== SFXN3 (Sidoreflexin), Equus caballus ==

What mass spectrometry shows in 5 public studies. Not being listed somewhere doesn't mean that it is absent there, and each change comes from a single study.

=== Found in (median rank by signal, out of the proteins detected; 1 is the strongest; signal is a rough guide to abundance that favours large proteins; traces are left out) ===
  common digital extensor tendon [#180 of 3800 (1 study)]
  deep digital flexor tendon [#220 of 3900 (1 study)]
  superficial digital flexor tendon [#260 of 4600 (1 study)]
  myofibroblasts [#870 of 3200 (1 study)]
  dental pulp [#460 of 880 (1 study)]
  articular cartilage [#1600 of 3000 (1 study)]
  right atrium [#2300 of 4800 (1 study)]
  right ventricle [#2600 of 4600 (1 study)]
  left ventricle [#2600 of 4500 (1 study)]
  left atrium [#2600 of 4500 (1 study)]